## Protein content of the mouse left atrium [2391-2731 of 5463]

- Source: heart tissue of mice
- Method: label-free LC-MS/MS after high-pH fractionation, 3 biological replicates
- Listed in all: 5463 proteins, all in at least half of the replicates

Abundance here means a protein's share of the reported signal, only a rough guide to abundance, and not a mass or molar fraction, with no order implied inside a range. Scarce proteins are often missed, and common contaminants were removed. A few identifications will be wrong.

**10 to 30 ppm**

| gene | accession | description |
| --- | --- | --- |
| Abcb1a | P21447 | ATP-dependent translocase ABCB1 |
| Abcd1 | P48410 | ATP-binding cassette sub-family D member 1 |
| Abcf1 | Q6P542 | ATP-binding cassette sub-family F member 1 |
| Abcf2 | Q99LE6 | ATP-binding cassette sub-family F member 2 |
| Acad10 | Q8K370 | Acyl-CoA dehydrogenase family member 10 |
| Acss2 | Q9QXG4 | Acetyl-coenzyme A synthetase, cytoplasmic |
| Actr10 | Q9QZB7 | Actin-related protein 10 |
| Actr3b | Q641P0 | Actin-related protein 3B |
| Adam10 | O35598 | Disintegrin and metalloproteinase domain-containing protein 10 |
| Adamtsl2 | Q7TSK7 | ADAMTS-like protein 2 |
| Adipoq | Q60994 | Adiponectin |
| Ado | Q6PDY2 | 2-aminoethanethiol dioxygenase |
| Agfg1 | Q8K2K6 | Arf-GAP domain and FG repeat-containing protein 1 |
| Agps | ENSMUSP00000041967 | alkylglycerone phosphate synthase |
| Akap6 | ENSMUSP00000093406 | A kinase (PRKA) anchor protein 6 |
| Ankfy1 | Q810B6 | Rabankyrin-5 |
| Anp32e | P97822 | Acidic leucine-rich nuclear phosphoprotein 32 family member E |
| Ap3d1 | O54774 | AP-3 complex subunit delta-1 |
| Ap3m1 | Q9JKC8 | AP-3 complex subunit mu-1 |
| Aplp2 | ENSMUSP00000072428 | amyloid beta (A4) precursor-like protein 2 |
| Appl2 | Q8K3G9 | DCC-interacting protein 13-beta |
| Arfip1 | G5E8V9 | Arfaptin-1 |
| Arhgap5 | P97393 | Rho GTPase-activating protein 5 |
| Arhgef7 | Q9ES28 | Rho guanine nucleotide exchange factor 7 |
| Arl3 | Q9WUL7 | ADP-ribosylation factor-like protein 3 |
| Arl6ip5 | Q8R5J9 | PRA1 family protein 3 |
| Arl8a | Q8VEH3 | ADP-ribosylation factor-like protein 8A |
| Armt1 | A6H630 | Damage-control phosphatase ARMT1 |
| Arpp19 | P56212 | cAMP-regulated phosphoprotein 19 |
| Art1 | Q60935 | GPI-linked NAD(P)(+)--arginine ADP-ribosyltransferase 1 |
| Asah1 | Q9WV54 | Acid ceramidase |
| Atp13a1 | Q9EPE9 | Endoplasmic reticulum transmembrane helix translocase |
| Atp2a1 | Q8R429 | Sarcoplasmic/endoplasmic reticulum calcium ATPase 1 |
| Atp6v0d1 | P51863 | V-type proton ATPase subunit d 1 |
| Atp6v1d | P57746 | V-type proton ATPase subunit D |
| Atp6v1g1 | Q9CR51 | V-type proton ATPase subunit G 1 |
| Atp6v1h | Q8BVE3 | V-type proton ATPase subunit H |
| Babam1 | Q3UI43 | BRISC and BRCA1-A complex member 1 |
| Bag1 | ENSMUSP00000030125 | BCL2-associated athanogene 1 |
| Basp1 | Q91XV3 | Brain acid soluble protein 1 |
| Bcap29 | Q61334 | B-cell receptor-associated protein 29 |
| Bin2 | ENSMUSP00000138523 | bridging integrator 2 |
| Bloc1s5 | Q8R015 | Biogenesis of lysosome-related organelles complex 1 subunit 5 |
| Bola2 | Q8BGS2 | BolA-like protein 2 |
| Brcc3 | P46737 | Lys-63-specific deubiquitinase BRCC36 |
| Bst2 | Q8R2Q8 | Bone marrow stromal antigen 2 |
| Bub3 | Q9WVA3 | Mitotic checkpoint protein BUB3 |
| Cab39l | Q9DB16 | Calcium-binding protein 39-like |
| Capn7 | Q9R1S8 | Calpain-7 |
| Carm1 | Q9WVG6 | Histone-arginine methyltransferase CARM1 |
| Ccar1 | Q8CH18 | Cell division cycle and apoptosis regulator protein 1 |
| Ccdc93 | Q7TQK5 | Coiled-coil domain-containing protein 93 |
| Cd5l | Q9QWK4 | CD5 antigen-like |
| Cd9 | P40240 | CD9 antigen |
| Ces2g | ENSMUSP00000049315 | carboxylesterase 2G |
| Chchd4 | Q8VEA4 | Mitochondrial intermembrane space import and assembly protein 40 |
| Chmp2a | Q9DB34 | Charged multivesicular body protein 2a |
| Chpt1 | ENSMUSP00000112708 | choline phosphotransferase 1 |
| Clptm1 | Q8VBZ3 | Putative lipid scramblase CLPTM1 |
| Cnn3 | Q9DAW9 | Calponin-3 |
| Cnnm3 | Q32NY4 | Metal transporter CNNM3 |
| Cnot1 | Q6ZQ08 | CCR4-NOT transcription complex subunit 1 |
| Cnpy3 | Q9DAU1 | Protein canopy homolog 3 |
| Cnst | Q8CBC4 | Consortin |
| Coa6 | Q8BGD8 | Cytochrome c oxidase assembly factor 6 homolog |
| Col18a1 | P39061 | Collagen alpha-1(XVIII) chain |
| Coro7 | Q9D2V7 | Coronin-7 |
| Cpped1 | Q8BFS6 | Serine/threonine-protein phosphatase CPPED1 |
| Ctsh | P49935 | Pro-cathepsin H |
| Dhrs7b | Q99J47 | Dehydrogenase/reductase SDR family member 7B |
| Dip2b | Q3UH60 | Disco-interacting protein 2 homolog B |
| Dnajc13 | ENSMUSP00000035170 | DnaJ (Hsp40) homolog, subfamily C, member 13 |
| Dnajc19 | ENSMUSP00000011029 | DnaJ (Hsp40) homolog, subfamily C, member 19 |
| Dnajc28 | Q8VCE1 | DnaJ homolog subfamily C member 28 |
| Drg1 | P32233 | Developmentally-regulated GTP-binding protein 1 |
| Dynll1 | P63168 | Dynein light chain 1, cytoplasmic |
| Echdc1 | Q9D9V3 | Ethylmalonyl-CoA decarboxylase |
| Eef1e1 | Q9D1M4 | Eukaryotic translation elongation factor 1 epsilon-1 |
| Egln1 | Q91YE3 | Egl nine homolog 1 |
| Eif1ax | Q8BMJ3 | Eukaryotic translation initiation factor 1A, X-chromosomal |
| Eif2b3 | ENSMUSP00000102056 | eukaryotic translation initiation factor 2B, subunit 3 |
| Eif4e3 | Q9DBB5 | Eukaryotic translation initiation factor 4E type 3 |
| Enah | ENSMUSP00000077781 | enabled homolog (Drosophila) |
| Ensa | P60840 | Alpha-endosulfine |
| ENSMUSG00000019797 | ENSMUSP00000019932 | RIKEN cDNA 1700021F05 gene |
| ENSMUSG00000049643 | ENSMUSP00000066803 | RIKEN cDNA 2310022A10 gene |
| ENSMUSG00000091474 | ENSMUSP00000127760 | RIKEN cDNA 2610021A01 gene |
| Entpd1 | P55772 | Ectonucleoside triphosphate diphosphohydrolase 1 |
| Entpd2 | O55026 | Ectonucleoside triphosphate diphosphohydrolase 2 |
| Eps15 | P42567 | Epidermal growth factor receptor substrate 15 |
| Erc1 | Q99MI1 | ELKS/Rab6-interacting/CAST family member 1 |
| Erh | P84089 | Enhancer of rudimentary homolog |
| Eri3 | Q8C460 | ERI1 exoribonuclease 3 |
| Ero1a | Q8R180 | ERO1-like protein alpha |
| Esyt2 | Q3TZZ7 | Extended synaptotagmin-2 |
| Faf2 | Q3TDN2 | FAS-associated factor 2 |
| Fars2 | Q99M01 | Phenylalanine--tRNA ligase, mitochondrial |
| Fau | P62862 | Ubiquitin-like FUBI-ribosomal protein eS30 fusion protein |
| Fhl4 | ENSMUSP00000050054 | four and a half LIM domains 4 |
| Fkbp10 | Q61576 | Peptidyl-prolyl cis-trans isomerase FKBP10 |
| Fkbp5 | Q64378 | Peptidyl-prolyl cis-trans isomerase FKBP5 |
| Fkbp9 | Q9Z247 | Peptidyl-prolyl cis-trans isomerase FKBP9 |
| Flii | Q9JJ28 | Protein flightless-1 homolog |
| Fry | E9Q8I9 | Protein furry homolog |
| Ftl1 | ENSMUSP00000092002 | ferritin light chain 1 |
| Fxr2 | ENSMUSP00000018909 | fragile X mental retardation, autosomal homolog 2 |
| Gapvd1 | Q6PAR5 | GTPase-activating protein and VPS9 domain-containing protein 1 |
| Gatb | Q99JT1 | Glutamyl-tRNA(Gln) amidotransferase subunit B, mitochondrial |
| Gcat | O88986 | 2-amino-3-ketobutyrate coenzyme A ligase, mitochondrial |
| Gfer | P56213 | FAD-linked sulfhydryl oxidase ALR |
| Git2 | Q9JLQ2 | ARF GTPase-activating protein GIT2 |
| Gm4788 | ENSMUSP00000107620 | predicted gene 4788 |
| Gmds | Q8K0C9 | GDP-mannose 4,6 dehydratase |
| Gmppa | Q922H4 | Mannose-1-phosphate guanylyltransferase regulatory subunit alpha |
| Gna13 | P27601 | Guanine nucleotide-binding protein subunit alpha-13 |
| Gnaq | P21279 | Guanine nucleotide-binding protein G(q) subunit alpha |
| Gng12 | Q9DAS9 | Guanine nucleotide-binding protein G(I)/G(S)/G(O) subunit gamma-12 |
| Golim4 | Q8BXA1 | Golgi integral membrane protein 4 |
| Gosr2 | O35166 | Golgi SNAP receptor complex member 2 |
| Gpalpp1 | Q69ZC8 | GPALPP motifs-containing protein 1 |
| Gpsm1 | Q6IR34 | G-protein-signaling modulator 1 |
| Gpt | Q8QZR5 | Alanine aminotransferase 1 |
| Grcc10 | O35127 | Protein C10 |
| Gtf2i | Q9ESZ8 | General transcription factor II-I |
| Gtpbp1 | O08582 | GTP-binding protein 1 |
| Guf1 | Q8C3X4 | Translation factor Guf1, mitochondrial |
| H2-K1 | P01901 | H-2 class I histocompatibility antigen, K-B alpha chain |
| Hacd2 | Q9D3B1 | Very-long-chain (3R)-3-hydroxyacyl-CoA dehydratase 2 |
| Hbs1l | ENSMUSP00000020153 | Hbs1-like (S. cerevisiae) |
| Heatr5a | Q5PRF0 | HEAT repeat-containing protein 5A |
| Hebp1 | ENSMUSP00000042232 | heme binding protein 1 |
| Hectd4 | ENSMUSP00000048345 | predicted gene 15800 |
| Higd1a | Q9JLR9 | HIG1 domain family member 1A, mitochondrial |
| Hmgb3 | O54879 | High mobility group protein B3 |
| Hnmt | Q91VF2 | Histamine N-methyltransferase |
| Hpcal1 | P62748 | Hippocalcin-like protein 1 |
| Hsd17b11 | Q9EQ06 | Estradiol 17-beta-dehydrogenase 11 |
| Hspa13 | Q8BM72 | Heat shock 70 kDa protein 13 |
| Hspa2 | P17156 | Heat shock-related 70 kDa protein 2 |
| Hspbp1 | Q99P31 | Hsp70-binding protein 1 |
| Htatip2 | Q9Z2G9 | Protein HTATIP2 |
| Ilf2 | Q9CXY6 | Interleukin enhancer-binding factor 2 |
| Impa2 | Q91UZ5 | Inositol monophosphatase 2 |
| Insr | P15208 | Insulin receptor |
| Ipo7 | Q9EPL8 | Importin-7 |
| Ist1 | Q9CX00 | IST1 homolog |
| Itga5 | P11688 | Integrin alpha-5 |
| Kcnj3 | P63250 | G protein-activated inward rectifier potassium channel 1 |
| Kctd12 | ENSMUSP00000139261 | potassium channel tetramerisation domain containing 12 |
| Klc4 | Q9DBS5 | Kinesin light chain 4 |
| Klhl31 | ENSMUSP00000059643 | kelch-like 31 |
| Kng2 | ENSMUSP00000097623 | kininogen 2 |
| Lamtor5 | ENSMUSP00000129012 | late endosomal/lysosomal adaptor, MAPK and MTOR activator 5 |
| Lcmt1 | ENSMUSP00000033025 | leucine carboxyl methyltransferase 1 |
| Ldhd | Q7TNG8 | Probable D-lactate dehydrogenase, mitochondrial |
| Lgals7 | ENSMUSP00000080179 | lectin, galactose binding, soluble 7 |
| Lgalsl | Q8VED9 | Galectin-related protein |
| Lhpp | Q9D7I5 | Phospholysine phosphohistidine inorganic pyrophosphate phosphatase |
| Lias | ENSMUSP00000031101 | lipoic acid synthetase |
| Lrrc20 | Q8CI70 | Leucine-rich repeat-containing protein 20 |
| Lsm12 | Q9D0R8 | Protein LSM12 |
| Lsm6 | P62313 | U6 snRNA-associated Sm-like protein LSm6 |
| Lsm8 | Q6ZWM4 | U6 snRNA-associated Sm-like protein LSm8 |
| Lztfl1 | Q9JHQ5 | Leucine zipper transcription factor-like protein 1 |
| Manba | ENSMUSP00000029814 | mannosidase, beta A, lysosomal |
| Map1s | Q8C052 | Microtubule-associated protein 1S |
| Map4k4 | ENSMUSP00000126961 | mitogen-activated protein kinase kinase kinase kinase 4 |
| Mapk12 | O08911 | Mitogen-activated protein kinase 12 |
| Mapk8ip3 | Q9ESN9 | C-Jun-amino-terminal kinase-interacting protein 3 |
| Mbl2 | P41317 | Mannose-binding protein C |
| Mcu | Q3UMR5 | Calcium uniporter protein, mitochondrial |
| Mecp2 | Q9Z2D6 | Methyl-CpG-binding protein 2 |
| Mfge8 | P21956 | Lactadherin |
| Mob4 | Q6PEB6 | MOB-like protein phocein |
| Mpv17 | P19258 | Mitochondrial inner membrane protein Mpv17 |
| Mrpl14 | Q9D1I6 | Large ribosomal subunit protein uL14m |
| Mrpl17 | Q9D8P4 | Large ribosomal subunit protein bL17m |
| Mrpl18 | Q9CQL5 | Large ribosomal subunit protein uL18m |
| Mrpl20 | Q9CQL4 | Large ribosomal subunit protein bL20m |
| Mrpl27 | Q99N92 | Large ribosomal subunit protein bL27m |
| Mrpl38 | Q8K2M0 | Large ribosomal subunit protein mL38 |
| Mrpl48 | ENSMUSP00000116090 | mitochondrial ribosomal protein L48 |
| Mrps11 | ENSMUSP00000032840 | mitochondrial ribosomal protein S11 |
| Mrps14 | Q9CR88 | Small ribosomal subunit protein uS14m |
| Mrps18b | Q99N84 | Small ribosomal subunit protein mS40 |
| Mrps33 | Q9D2R8 | Small ribosomal subunit protein mS33 |
| Mtm1 | ENSMUSP00000099040 | X-linked myotubular myopathy gene 1 |
| Mtor | Q9JLN9 | Serine/threonine-protein kinase mTOR |
| Mup1 | P11588 | Major urinary protein 1 |
| Mybbp1a | Q7TPV4 | Myb-binding protein 1A |
| Mydgf | Q9CPT4 | Myeloid-derived growth factor |
| Myg1 | Q9JK81 | MYG1 exonuclease |
| Myl12b | Q3THE2 | Myosin regulatory light chain 12B |
| Myo5a | Q99104 | Unconventional myosin-Va |
| Naa50 | Q6PGB6 | N-alpha-acetyltransferase 50 |
| Naga | Q9QWR8 | Alpha-N-acetylgalactosaminidase |
| Napg | Q9CWZ7 | Gamma-soluble NSF attachment protein |
| Nasp | ENSMUSP00000030456 | nuclear autoantigenic sperm protein (histone-binding) |
| Nek7 | ENSMUSP00000027642 | NIMA (never in mitosis gene a)-related expressed kinase 7 |
| Nek9 | Q8K1R7 | Serine/threonine-protein kinase Nek9 |
| Nfkb1 | P25799 | Nuclear factor NF-kappa-B p105 subunit |
| Nmral1 | Q8K2T1 | NmrA-like family domain-containing protein 1 |
| Nrbp1 | Q99J45 | Nuclear receptor-binding protein |
| Nrdc | Q8BHG1 | Nardilysin |
| Nrp1 | P97333 | Neuropilin-1 |
| Nt5c1a | A3KFX0 | Cytosolic 5'-nucleotidase 1A |
| Nucb2 | P81117 | Nucleobindin-2 |
| Nudcd3 | Q8R1N4 | NudC domain-containing protein 3 |
| Nwd2 | Q6P5U7 | NACHT and WD repeat domain-containing protein 2 |
| Ogfr | Q99PG2 | Opioid growth factor receptor |
| Ostf1 | Q62422 | Osteoclast-stimulating factor 1 |
| P3h1 | ENSMUSP00000099723 | leprecan 1 |
| Pcbd2 | Q9CZL5 | Pterin-4-alpha-carbinolamine dehydratase 2 |
| Pcna | P17918 | Proliferating cell nuclear antigen |
| Pcyt2 | Q922E4 | Ethanolamine-phosphate cytidylyltransferase |
| Pdcd10 | Q8VE70 | Programmed cell death protein 10 |
| Pds5b | Q4VA53 | Sister chromatid cohesion protein PDS5 homolog B |
| Pelo | Q80X73 | Protein pelota homolog |
| Pfdn5 | Q9WU28 | Prefoldin subunit 5 |
| Pglyrp2 | Q8VCS0 | N-acetylmuramoyl-L-alanine amidase |
| Phgdh | Q61753 | D-3-phosphoglycerate dehydrogenase |
| Pir | Q9D711 | Pirin |
| Pitpnm2 | Q6ZPQ6 | Membrane-associated phosphatidylinositol transfer protein 2 |
| Pkig | O70139 | cAMP-dependent protein kinase inhibitor gamma |
| Pkn1 | P70268 | Serine/threonine-protein kinase N1 |
| Plcg1 | Q62077 | 1-phosphatidylinositol 4,5-bisphosphate phosphodiesterase gamma-1 |
| Plin2 | P43883 | Perilipin-2 |
| Pnpla8 | Q8K1N1 | Calcium-independent phospholipase A2-gamma |
| Polr2b | Q8CFI7 | DNA-directed RNA polymerase II subunit RPB2 |
| Ppil1 | Q9D0W5 | Peptidyl-prolyl cis-trans isomerase-like 1 |
| Ppm1g | Q61074 | Protein phosphatase 1G |
| Ppp2r3a | ENSMUSP00000075327 | protein phosphatase 2, regulatory subunit B, alpha |
| Ppp2r5d | ENSMUSP00000002839 | protein phosphatase 2, regulatory subunit B, delta |
| Ppp2r5e | Q61151 | Serine/threonine-protein phosphatase 2A 56 kDa regulatory subunit epsilon isoform |
| Prkag1 | O54950 | 5'-AMP-activated protein kinase subunit gamma-1 |
| Prkca | ENSMUSP00000062392 | protein kinase C, alpha |
| Prpsap1 | ENSMUSP00000101999 | phosphoribosyl pyrophosphate synthetase-associated protein 1 |
| Prrc1 | Q3UPH1 | Protein PRRC1 |
| Prxl2a | Q9CYH2 | Peroxiredoxin-like 2A |
| Prxl2b | Q9DB60 | Prostamide/prostaglandin F synthase |
| Psip1 | Q99JF8 | PC4 and SFRS1-interacting protein |
| Psmf1 | Q8BHL8 | Proteasome inhibitor PI31 subunit |
| Pspc1 | Q8R326 | Paraspeckle component 1 |
| Pxdn | Q3UQ28 | Peroxidasin homolog |
| Rab3il1 | Q8VDV3 | Guanine nucleotide exchange factor for Rab-3A |
| Rabep1 | O35551 | Rab GTPase-binding effector protein 1 |
| Rala | P63321 | Ras-related protein Ral-A |
| Raly | Q64012 | RNA-binding protein Raly |
| Rangap1 | P46061 | Ran GTPase-activating protein 1 |
| Rbm20 | Q3UQS8 | RNA-binding protein 20 |
| Rbm39 | Q8VH51 | RNA-binding protein 39 |
| Rexo2 | Q9D8S4 | Oligoribonuclease, mitochondrial |
| Rheb | Q921J2 | GTP-binding protein Rheb |
| Rmnd1 | Q8CI78 | Required for meiotic nuclear division protein 1 homolog |
| Rnase4 | ENSMUSP00000127274 | ribonuclease, RNase A family 4 |
| Rpia | P47968 | Ribose-5-phosphate isomerase |
| Rprd1b | Q9CSU0 | Regulation of nuclear pre-mRNA domain-containing protein 1B |
| Rps27 | Q6ZWU9 | Small ribosomal subunit protein eS27 |
| Rps29 | P62274 | Small ribosomal subunit protein uS14 |
| RtcA | Q9D7H3 | RNA 3'-terminal phosphate cyclase |
| S100a9 | P31725 | Protein S100-A9 |
| Scamp3 | O35609 | Secretory carrier-associated membrane protein 3 |
| Scly | ENSMUSP00000027532 | selenocysteine lyase |
| Scn5a | ENSMUSP00000112838 | sodium channel, voltage-gated, type V, alpha |
| Sec24b | ENSMUSP00000001079 | Sec24 related gene family, member B (S. cerevisiae) |
| Sec61b | Q9CQS8 | Protein transport protein Sec61 subunit beta |
| Sec62 | Q8BU14 | Translocation protein SEC62 |
| Selenop | P70274 | Selenoprotein P |
| Septin4 | P28661 | Septin-4 |
| Setd3 | Q91WC0 | Actin-histidine N-methyltransferase |
| Sf3a3 | Q9D554 | Splicing factor 3A subunit 3 |
| Sh3gl1 | Q62419 | Endophilin-A2 |
| Sirt2 | Q8VDQ8 | NAD-dependent protein deacetylase sirtuin-2 |
| Slc25a1 | Q8JZU2 | Tricarboxylate transport protein, mitochondrial |
| Slc25a24 | Q8BMD8 | Mitochondrial adenyl nucleotide antiporter SLC25A24 |
| Slc3a2 | P10852 | Amino acid transporter heavy chain SLC3A2 |
| Smtnl2 | Q8CI12 | Smoothelin-like protein 2 |
| Snap29 | Q9ERB0 | Synaptosomal-associated protein 29 |
| Sncg | Q9Z0F7 | Gamma-synuclein |
| Snf8 | Q9CZ28 | Vacuolar-sorting protein SNF8 |
| Snrpa | Q62189 | U1 small nuclear ribonucleoprotein A |
| Snx27 | Q3UHD6 | Sorting nexin-27 |
| Sorbs3 | Q9R1Z8 | Vinexin |
| Sort1 | Q6PHU5 | Sortilin |
| Srp14 | P16254 | Signal recognition particle 14 kDa protein |
| Srsf5 | O35326 | Serine/arginine-rich splicing factor 5 |
| Ssr1 | Q9CY50 | Translocon-associated protein subunit alpha |
| Ssr4 | Q62186 | Translocon-associated protein subunit delta |
| Stam | P70297 | Signal transducing adapter molecule 1 |
| Stk10 | O55098 | Serine/threonine-protein kinase 10 |
| Stk38 | Q91VJ4 | Serine/threonine-protein kinase 38 |
| Stx17 | Q9D0I4 | Syntaxin-17 |
| Stx5 | Q8K1E0 | Syntaxin-5 |
| Supt5h | O55201 | Transcription elongation factor SPT5 |
| Surf1 | P09925 | Surfeit locus protein 1 |
| Tacc3 | ENSMUSP00000110069 | transforming, acidic coiled-coil containing protein 3 |
| Tax1bp3 | Q9DBG9 | Tax1-binding protein 3 |
| Tbl2 | Q9R099 | Transducin beta-like protein 2 |
| Tefm | Q5SSK3 | Transcription elongation factor, mitochondrial |
| Them4 | Q3UUI3 | Acyl-coenzyme A thioesterase THEM4 |
| Thumpd1 | Q99J36 | THUMP domain-containing protein 1 |
| Timm21 | Q8CCM6 | Mitochondrial import inner membrane translocase subunit Tim21 |
| Timm29 | Q8BGX2 | Mitochondrial import inner membrane translocase subunit Tim29 |
| Tiprl | Q8BH58 | TIP41-like protein |
| Tm9sf3 | ENSMUSP00000025989 | transmembrane 9 superfamily member 3 |
| Tmco3 | Q8BH01 | Transmembrane and coiled-coil domain-containing protein 3 |
| Tmed3 | Q78IS1 | Transmembrane emp24 domain-containing protein 3 |
| Tmem109 | Q3UBX0 | Voltage-gated monoatomic cation channel TMEM109 |
| Tmem11 | Q8BK08 | Transmembrane protein 11, mitochondrial |
| Tmem43 | Q9DBS1 | Transmembrane protein 43 |
| Tmtc3 | ENSMUSP00000061470 | transmembrane and tetratricopeptide repeat containing 3 |
| Tra2b | P62996 | Transformer-2 protein homolog beta |
| Trak1 | Q6PD31 | Trafficking kinesin-binding protein 1 |
| Trdn | E9Q9K5 | Triadin |
| Trim47 | Q8C0E3 | E3 ubiquitin-protein ligase TRIM47 |
| Trmu | Q9DAT5 | Mitochondrial tRNA-specific 2-thiouridylase 1 |
| Tsn | Q62348 | Translin |
| Twf1 | Q91YR1 | Twinfilin-1 |
| Txnip | Q8BG60 | Thioredoxin-interacting protein |
| U2af2 | ENSMUSP00000005041 | U2 small nuclear ribonucleoprotein auxiliary factor (U2AF) 2 |
| Ube2i | ENSMUSP00000134169 | ubiquitin-conjugating enzyme E2I |
| Ube2l6 | Q9QZU9 | Ubiquitin/ISG15-conjugating enzyme E2 L6 |
| Ube2v2 | Q9D2M8 | Ubiquitin-conjugating enzyme E2 variant 2 |
| Umps | P13439 | Uridine 5'-monophosphate synthase |
| Urod | P70697 | Uroporphyrinogen decarboxylase |
| Uros | P51163 | Uroporphyrinogen-III synthase |
| Usp19 | Q3UJD6 | Ubiquitin carboxyl-terminal hydrolase 19 |
| Usp4 | P35123 | Ubiquitin carboxyl-terminal hydrolase 4 |
| Vps13a | Q5H8C4 | Intermembrane lipid transfer protein VPS13A |
| Vps41 | Q5KU39 | Vacuolar protein sorting-associated protein 41 homolog |
| Vps4a | Q8VEJ9 | Vacuolar protein sorting-associated protein 4A |
| Wasf2 | Q8BH43 | Actin-binding protein WASF2 |
| Wbp2 | P97765 | WW domain-binding protein 2 |
| Wdr26 | Q8C6G8 | WD repeat-containing protein 26 |
| Wdr37 | Q8CBE3 | WD repeat-containing protein 37 |
| Wdr44 | Q6NVE8 | WD repeat-containing protein 44 |
| Wipi1 | Q8R3E3 | WD repeat domain phosphoinositide-interacting protein 1 |
| Yap1 | P46938 | Transcriptional coactivator YAP1 |
| Zc3h15 | Q3TIV5 | Zinc finger CCCH domain-containing protein 15 |
| Zfpl1 | Q9DB43 | Zinc finger protein-like 1 |
| Zpr1 | Q62384 | Zinc finger protein ZPR1 |